== Compounds identified by spectral matching in pooled tissues of the air potato Dioscorea bulbifera ==

Several tissues of the air potato, Dioscorea bulbifera, a climbing yam that bears aerial bulbils, were analysed by liquid chromatography with tandem mass spectrometry. The spectra were pooled into a single reference set with redundant spectra removed. Compounds were named by matching their fragment spectra to reference libraries. Such a list covers only compounds that ionise well and have library entries, so many major plant metabolites are missing.

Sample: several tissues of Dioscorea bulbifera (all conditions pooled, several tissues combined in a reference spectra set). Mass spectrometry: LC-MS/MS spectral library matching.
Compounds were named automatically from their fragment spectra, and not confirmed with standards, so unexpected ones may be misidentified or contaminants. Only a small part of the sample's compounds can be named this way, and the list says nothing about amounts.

2',4',6'-Trihydroxydihydrochalcone
3,4-Dicaffeoylquinic acid
3-O-Feruloylquinic acid
3-O-Methylquercetin
4-p-Coumaroylquinic acid
5'-Methylthioadenosine
Afzelechin
Cryptochlorogenic acid
Dihydroactinidiolide
Diosgenin
Epigallocatechin
Feruloylputrescine
Nicotinamide riboside
Pantothenic acid
Phloretin
Phosphocholine
Pinocembrin
Riboflavin
Sinapic acid

Diosgenin, the steroidal sapogenin for which Dioscorea species are commercially exploited, appears alongside many phenylpropanoid products: hydroxycinnamoyl quinic acids, flavan-3-ols such as afzelechin and epigallocatechin, dihydrochalcones and a methylated quercetin. Positional isomers of caffeoyl-, feruloyl- and coumaroylquinic acids give very similar fragment spectra, so the exact isomer assigned is uncertain. Each compound was identified in a single run.